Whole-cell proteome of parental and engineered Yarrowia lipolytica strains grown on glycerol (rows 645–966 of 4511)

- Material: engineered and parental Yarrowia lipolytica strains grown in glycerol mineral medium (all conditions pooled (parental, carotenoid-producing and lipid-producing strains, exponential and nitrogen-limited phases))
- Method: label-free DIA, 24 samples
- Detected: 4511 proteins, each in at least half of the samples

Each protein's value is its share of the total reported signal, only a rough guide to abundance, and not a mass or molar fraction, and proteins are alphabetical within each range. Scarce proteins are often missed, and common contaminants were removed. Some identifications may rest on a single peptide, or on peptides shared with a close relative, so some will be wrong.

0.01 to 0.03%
ADK2; AIM34; AIM9; ARX1; Carbonic anhydrase (B0I71DRAFT_1078); P-loop containing nucleoside triphosphate hydrolase protein (B0I71DRAFT_112484); Inhibitor of apoptosis-promoting Bax1-domain-containing protein (B0I71DRAFT_116475); CRM1 C terminal-domain-containing protein (B0I71DRAFT_116866); Phosphoacetylglucosamine mutase (B0I71DRAFT_118963); Electron transfer flavoprotein-ubiquinone oxidoreductase (B0I71DRAFT_119452); Armadillo-type protein (B0I71DRAFT_119684); Coatomer subunit delta (B0I71DRAFT_121217); RRM domain-containing protein (B0I71DRAFT_122338); Cytochrome b-c1 complex subunit 8 (B0I71DRAFT_126109); SURF4 family-domain-containing protein (B0I71DRAFT_126146); Peptide chain release factor eRF1/aRF1 (B0I71DRAFT_126160); CDC50/LEM3 family (B0I71DRAFT_126162); Aminomethyltransferase (B0I71DRAFT_126185); Adenylyl-sulfate kinase (B0I71DRAFT_126324); WD40-repeat-containing domain protein (B0I71DRAFT_126379); Proteasome subunit alpha type (B0I71DRAFT_126489); Proteasome subunit beta (B0I71DRAFT_126519); RRM domain-containing protein (B0I71DRAFT_126566); BAR domain-containing family protein (B0I71DRAFT_126653); Oxidoreductase (B0I71DRAFT_126754); Purine nucleoside phosphorylase (B0I71DRAFT_126789); Sm domain-containing protein (B0I71DRAFT_126806).
Flavo protein-like protein (B0I71DRAFT_126916); t-SNARE (B0I71DRAFT_127084); Brix domain-domain-containing protein (B0I71DRAFT_127153); Ubiquitin-related domain-containing protein (B0I71DRAFT_127301); Uncharacterized protein (B0I71DRAFT_127317); C2H2 type zinc-finger-domain-containing protein (B0I71DRAFT_127364); Band 7 domain-containing protein (B0I71DRAFT_127416); Histone H1 (B0I71DRAFT_127486); Uncharacterized protein (B0I71DRAFT_127687); P-loop containing nucleoside triphosphate hydrolase protein (B0I71DRAFT_127814); RNA polymerase II-associated (B0I71DRAFT_127824); Uncharacterized protein (B0I71DRAFT_127836); Vacuolar protein sorting-associated protein 35 (B0I71DRAFT_128141); Oxysterol-binding protein (B0I71DRAFT_128325); Acyl-CoA N-acyltransferase (B0I71DRAFT_128341); Tubulin-tyrosine ligase family-domain-containing protein (B0I71DRAFT_128342); Arginase (B0I71DRAFT_128493); Uncharacterized protein (B0I71DRAFT_128508); Pyridoxal phosphate-dependent transferase (B0I71DRAFT_128515); Rhodanese-like domain-containing protein (B0I71DRAFT_128700); NADH:flavin oxidoreductase/NADH oxidase N-terminal domain-containing protein (B0I71DRAFT_128705); Uncharacterized protein (B0I71DRAFT_128740); HIG1 domain-containing protein (B0I71DRAFT_128751); ribose-phosphate diphosphokinase (B0I71DRAFT_128794); Nucleoporin autopeptidase-domain-containing protein (B0I71DRAFT_128804); NADH-ubiquinone oxidoreductase complex I, 21 kDa subunit-domain-containing protein (B0I71DRAFT_128923); calcium/calmodulin-dependent protein kinase (B0I71DRAFT_128984).
Amidase signature domain-containing protein (B0I71DRAFT_129035); Armadillo-type protein (B0I71DRAFT_129072); Arp2/3 complex 34 kDa subunit (B0I71DRAFT_129309); BSD domain-containing protein (B0I71DRAFT_129336); DNA replication licensing factor MCM4 (B0I71DRAFT_129362); Crh-like protein (B0I71DRAFT_129425); Uncharacterized protein (B0I71DRAFT_129472); SecY subunit domain-containing protein (B0I71DRAFT_129494); Oxidoreductase AflY (B0I71DRAFT_129544); BAR domain-containing protein (B0I71DRAFT_129591); Elongation factor 3 (B0I71DRAFT_129824); 2,4-dienoyl-CoA reductase [(3E)-enoyl-CoA-producing] (B0I71DRAFT_130093); Uncharacterized protein (B0I71DRAFT_130111); Thioredoxin-like protein (B0I71DRAFT_130130); CTP synthase (B0I71DRAFT_130133); alcohol oxidase (B0I71DRAFT_130239); 26S proteasome regulatory subunit RPN2 (B0I71DRAFT_130410); Uncharacterized protein (B0I71DRAFT_130446); Rhodanese-like domain-containing protein (B0I71DRAFT_130517); Dihydroorotate dehydrogenase (quinone), mitochondrial (B0I71DRAFT_130577); Arrestin-like N-terminal domain-containing protein (B0I71DRAFT_130689); Methylenetetrahydrofolate dehydrogenase [NAD(+)] (B0I71DRAFT_130742); P-loop containing nucleoside triphosphate hydrolase protein (B0I71DRAFT_130815); DnaJ homolog 1, mitochondrial (B0I71DRAFT_130819); Ribosomal protein S2, flavodoxin-like domain-containing protein (B0I71DRAFT_130853); Dynein light chain (B0I71DRAFT_130884); Domain found in IF2B/IF5-domain-containing protein (B0I71DRAFT_130912).
Zinc finger CCCH domain-containing protein 15 (B0I71DRAFT_130952); ATPase inhibitor, mitochondrial (B0I71DRAFT_130989); Immunoglobulin E-set (B0I71DRAFT_131066); Chromatin structure-remodeling complex subunit RSC1 (B0I71DRAFT_131253); T-complex protein 1 subunit zeta (B0I71DRAFT_131287); amidase (B0I71DRAFT_131367); Uncharacterized protein (B0I71DRAFT_131386); Lactoylglutathione lyase (B0I71DRAFT_131438); Succinate-semialdehyde dehydrogenase (B0I71DRAFT_131594); Ribosomal protein/NADH dehydrogenase domain-containing protein (B0I71DRAFT_131627); Galactosyl transferase GMA12/MNN10 family-domain-containing protein (B0I71DRAFT_131643); Uncharacterized protein (B0I71DRAFT_131669); Uncharacterized protein (B0I71DRAFT_131684); Ras family-domain-containing protein (B0I71DRAFT_131689); Conserved oligomeric Golgi complex subunit 4 (B0I71DRAFT_131816); 6-phosphogluconolactonase-like protein (B0I71DRAFT_131879); GrpE protein homolog (B0I71DRAFT_131908); Alpha/Beta hydrolase protein (B0I71DRAFT_131977); Ribosomal protein S7 domain-containing protein (B0I71DRAFT_131981); 3-hydroxyacyl-CoA dehydrogenase (B0I71DRAFT_132143); Large ribosomal subunit protein uL30m (B0I71DRAFT_132152); Golgi to ER traffic protein 4 (B0I71DRAFT_132191); Ras family-domain-containing protein (B0I71DRAFT_132214); ornithine carbamoyltransferase (B0I71DRAFT_132230); Aspartic peptidase domain-containing protein (B0I71DRAFT_132396); Ca3427-like PBP 2 domain-containing protein (B0I71DRAFT_132491); Alpha/Beta hydrolase protein (B0I71DRAFT_132500).
Mitochondrial pyruvate carrier (B0I71DRAFT_132588); Aquaporin-like protein (B0I71DRAFT_132719); Delta-aminolevulinic acid dehydratase (B0I71DRAFT_132734); Flavin reductase like domain-containing protein (B0I71DRAFT_132801); 1-acyl-sn-glycerol-3-phosphate acyltransferase (B0I71DRAFT_132828); Acetolactate synthase (B0I71DRAFT_132838); Complex 1 LYR protein domain-containing protein (B0I71DRAFT_133064); very-long-chain enoyl-CoA reductase (B0I71DRAFT_133160); Uncharacterized protein (B0I71DRAFT_133262); Actin-related protein 2/3 complex subunit 3 (B0I71DRAFT_133509); 26S proteasome regulatory subunit 6A (B0I71DRAFT_133548); Histidine phosphatase superfamily (B0I71DRAFT_133553); Oxidoreductase (B0I71DRAFT_133574); ClpP/crotonase-like domain-containing protein (B0I71DRAFT_133577); Homoserine kinase (B0I71DRAFT_133848); WD40-repeat-containing domain protein (B0I71DRAFT_133900); Large ribosomal subunit protein mL44 (B0I71DRAFT_133978); Uncharacterized protein (B0I71DRAFT_133979); Glutamine synthetase (B0I71DRAFT_133994); SWI/SNF complex subunit SMARCC2 (B0I71DRAFT_134129); methylmalonate-semialdehyde dehydrogenase (CoA acylating) (B0I71DRAFT_134322); Soluble NSF attachment protein (B0I71DRAFT_134361); H/ACA ribonucleoprotein complex subunit (B0I71DRAFT_134366); Glucan endo-1,3-beta-D-glucosidase 1 (B0I71DRAFT_134404); Uncharacterized protein (B0I71DRAFT_134446); Adenylate kinase isoenzyme 6 homolog (B0I71DRAFT_134454); PCI domain-domain-containing protein (B0I71DRAFT_134503).
Peptidase family M41-domain-containing protein (B0I71DRAFT_134547); HotDog domain-containing protein (B0I71DRAFT_134586); DNA-directed RNA polymerase subunit beta (B0I71DRAFT_134594); Tetratricopeptide SHNi-TPR domain-containing protein (B0I71DRAFT_134628); Mitochondrial import inner membrane translocase subunit TIM44 (B0I71DRAFT_134644); PITH domain-domain-containing protein (B0I71DRAFT_134879); UDP-glucose 4-epimerase (B0I71DRAFT_134938); Mitochondrial pyruvate carrier (B0I71DRAFT_134945); Glutamate pyruvate transaminase (B0I71DRAFT_134990); Dolichol-phosphate mannosyltransferase subunit 1 (B0I71DRAFT_135000); Ribosome assembly factor mrt4 (B0I71DRAFT_135125); Acyltransferase-domain-containing protein (B0I71DRAFT_135267); Aminopeptidase (B0I71DRAFT_135271); NADH dehydrogenase [ubiquinone] iron-sulfur protein 4, mitochondrial (B0I71DRAFT_135289); Mitochondrial ribosomal protein MRP51 (B0I71DRAFT_135299); DNA sliding clamp PCNA (B0I71DRAFT_135307); NADH dehydrogenase 1 beta subcomplex subunit 3 (B0I71DRAFT_135324); Mitochondrial 54S ribosomal protein YmL23 (B0I71DRAFT_135344); Acyl-CoA desaturase (B0I71DRAFT_135381); Eukaryotic translation initiation factor 5B (B0I71DRAFT_135603); CUE domain-containing protein (B0I71DRAFT_135632); Ribosomal protein L10e/L16 (B0I71DRAFT_135714); Mitochondrial aspartate-glutamate transporter AGC1 (B0I71DRAFT_135763); Uncharacterized protein (B0I71DRAFT_135801); Large ribosomal subunit protein mL54 (B0I71DRAFT_135810); Eukaryotic mitochondrial regulator protein-domain-containing protein (B0I71DRAFT_135873); coproporphyrinogen oxidase (B0I71DRAFT_135911).
CoA-transferase family III domain-containing protein (B0I71DRAFT_136139); Mitochondrial outer membrane translocase complex, subunit Tom22 (B0I71DRAFT_136182); Vacuolar transporter chaperone complex subunit 4 (B0I71DRAFT_136189); Ribosome assembly protein 1 (B0I71DRAFT_136286); DUF2470 domain-containing protein (B0I71DRAFT_136295); Peptidase M24, structural domain-containing protein (B0I71DRAFT_136305); rRNA-processing arch domain-domain-containing protein (B0I71DRAFT_136805); Rrp15p-domain-containing protein (B0I71DRAFT_136822); TauD/TfdA-like domain-containing protein (B0I71DRAFT_136874); 26S proteasome regulatory subunit 8 homolog (B0I71DRAFT_136915); Cystathionine beta-lyase (B0I71DRAFT_137048); NAD-dependent epimerase/dehydratase domain-containing protein (B0I71DRAFT_137087); 6,7-dimethyl-8-ribityllumazine synthase (B0I71DRAFT_137126); low-specificity L-threonine aldolase (B0I71DRAFT_137177); P-loop containing nucleoside triphosphate hydrolase protein (B0I71DRAFT_137201); DM2 domain-containing protein (B0I71DRAFT_137300); Ribosomal protein L18e/L15P (B0I71DRAFT_137306); Uncharacterized protein (B0I71DRAFT_137343); Amino acid permease/ SLC12A domain-containing protein (B0I71DRAFT_141195); Proteasome subunit beta (B0I71DRAFT_142407); Nicotinate-nucleotide pyrophosphorylase [carboxylating] (B0I71DRAFT_14433); t-SNARE (B0I71DRAFT_14816); Ribosomal protein L17 (B0I71DRAFT_148210); Phosphatidate cytidylyltransferase (B0I71DRAFT_150329); Coatomer subunit beta (B0I71DRAFT_15041); Uncharacterized protein (B0I71DRAFT_150450); Arp2/3 complex 20 kDa (B0I71DRAFT_153002).
Amine oxidase (B0I71DRAFT_153046); Ubiquinol-cytochrome-c reductase complex subunit-domain-containing protein (B0I71DRAFT_157263); Septin-domain-containing protein (B0I71DRAFT_158354); Eukaryotic rRNA processing protein EBP2-domain-containing protein (B0I71DRAFT_161369); Signal recognition particle subunit SRP14 (B0I71DRAFT_163293); Tryptophan synthase (B0I71DRAFT_163324); Large ribosomal subunit protein mL59 domain-containing protein (B0I71DRAFT_163712); Sm protein B (B0I71DRAFT_165106); Topoisomerase II-associated protein PAT1 (B0I71DRAFT_166867); KOW domain-containing protein (B0I71DRAFT_167095); Selenoprotein O (B0I71DRAFT_167611); Amino acid permease-domain-containing protein (B0I71DRAFT_168755); Uncharacterized protein (B0I71DRAFT_169553); RRM domain-containing protein (B0I71DRAFT_16962); T-complex protein 1 subunit alpha (B0I71DRAFT_172572); RRM domain-containing protein (B0I71DRAFT_172954); Imidazoleglycerol-phosphate dehydratase (B0I71DRAFT_173175); Arf-GAP domain-containing protein (B0I71DRAFT_173910); Uncharacterized protein (B0I71DRAFT_173929); ENTH domain-containing protein (B0I71DRAFT_174103); 4-coumarate--CoA ligase-like 7 (B0I71DRAFT_175999); Mitochondrial carrier domain-containing protein (B0I71DRAFT_176981); Aldehyde dehydrogenase 5, mitochondrial (B0I71DRAFT_17762); Transcription initiation factor IIB (B0I71DRAFT_28024); Uroporphyrinogen decarboxylase (B0I71DRAFT_2934); methionine--tRNA ligase (B0I71DRAFT_30342); Glucose-6-phosphate 1-epimerase (B0I71DRAFT_32126).
Thiamine diphosphate-binding protein (B0I71DRAFT_32164); Mitochondrial outer membrane translocase complex, subunit Tom20 domain-containing protein (B0I71DRAFT_32650); ABC-2 type transporter-domain-containing protein (B0I71DRAFT_35936); Peptidase family M41-domain-containing protein (B0I71DRAFT_36525); Cysteine desulfurase, mitochondrial (B0I71DRAFT_36984); Eukaryotic translation initiation factor 2A (B0I71DRAFT_38501); pyridoxal 5'-phosphate synthase (B0I71DRAFT_38663); dynamin GTPase (B0I71DRAFT_41242); Metal-dependent protein hydrolase (B0I71DRAFT_84204); Small GTPase superfamily (B0I71DRAFT_84797); Pyrroline-5-carboxylate reductase (B0I71DRAFT_8711); DNA topoisomerase I (B0I71DRAFT_88084); WD40-repeat-containing domain protein (B0I71DRAFT_90886); Large ribosomal subunit protein mL60 (B0I71DRAFT_90893); SNF2 family N-terminal domain-domain-containing protein (B0I71DRAFT_90930); 1,3-beta-glucan synthase (B0I71DRAFT_92724); C2 domain-containing protein (B0I71DRAFT_92931); Uncharacterized protein (B0I71DRAFT_96663); GTP-binding protein RHO1 (B0I71DRAFT_98591); CAP2; COQ4; COQ6; COX1; DBP2; DBP3; ERB1; ETR1.
FAL1; FPR1; FPR2; GET3; GLC3; INT6; LSM1; MAP2; MRPL2; MYO1; NCP1; NOP16; NOP7; NPL4; NTF2; nukm; PAM16; PIM1; PNO1; POT1; PRT1; RNY1; RRF1; RVB1; RVB2; SAC1; SEC23.
SEC24; SFH1; SNX3; TIF32; TIF34; TIM11; TIM50; 4-hydroxyphenylpyruvate dioxygenase (YALI0B21846g); Eukaryotic translation initiation factor 3 subunit M (YALI0C21890g); 2-methylisocitrate lyase, mitochondrial (YALI0F31999g); YALI0B09383p (YALI0_B09383g); Aminopeptidase (YALI0_B11594g); YALI0B14971p (YALI0_B14971g); YALI0B20086p (YALI0_B20086g); YALI0B22286p (YALI0_B22286g); Phosphotransferase (YALI0_B22308g); glutamine--tRNA ligase (YALI0_C03674g); DNA-directed RNA polymerase subunit (YALI0_C16566g); YALI0C19096p (YALI0_C19096g); YALI0C19800p (YALI0_C19800g); UDP-glucose 6-dehydrogenase (YALI0_D02321g); YALI0D06149p (YALI0_D06149g); YALI0D08844p (YALI0_D08844g); Sulfite reductase [NADPH] subunit beta (YALI0_D11176g); YALI0D16599p (YALI0_D16599g); YALI0E06765p (YALI0_E06765g); V-type proton ATPase subunit H (YALI0_E08617g).
YALI0E23452p (YALI0_E23452g); YALI0E29095p (YALI0_E29095g); Rab GDP dissociation inhibitor (YALI0_E33649g); YALI0F00638p (YALI0_F00638g); YALI0F03366p (YALI0_F03366g); YALI0F05852p (YALI0_F05852g); Glutamate decarboxylase (YALI0_F08415g); Cysteine proteinase 1, mitochondrial (YALI0_F17974g); YALI0F24937p (YALI0_F24937g); V-type proton ATPase subunit C (YALI1_A11258g); Translation initiation factor RLI1 (YALI1_A18166g); RanBD1 domain-containing protein (YALI1_C05125g); Actin cytoskeleton-regulatory complex protein PAN1 (YALI1_D18646g); DUF3835 domain-containing protein (YALI1_D25137g); Histone deacetylase interacting domain-containing protein (YALI1_D34785g); NAD-specific glutamate dehydrogenase (YALI1_E11943g); RanBD1 domain-containing protein (YALI1_E13765g); Uncharacterized protein (YALI1_E14698g); Peroxisomal-coenzyme A synthetase (YALI1_E15835g); Dolichyl-phosphate-mannose--protein mannosyltransferase (YALI1_E18121g); Coatomer subunit alpha (YALI1_E23691g); Nucleotide exchange factor SIL1 (YALI1_E38706g); Uncharacterized protein (YALI1_F21396g); Peptidase M3A/M3B catalytic domain-containing protein (YALI1_F27871g); Maintenance of telomere capping protein 1 (YALI1_F31512g).